## Glycine max GLYMA_11G027000, 3-hydroxy-3-methylglutaryl coenzyme A synthase

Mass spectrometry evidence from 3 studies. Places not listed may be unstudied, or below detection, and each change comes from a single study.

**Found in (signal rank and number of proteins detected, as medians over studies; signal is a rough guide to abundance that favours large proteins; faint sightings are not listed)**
• radicle [rank 560 of 3100 (1 study)]
• root [rank 840 of 5500 (1 study)]
• leaf [rank 4900 of 7200 (1 study)]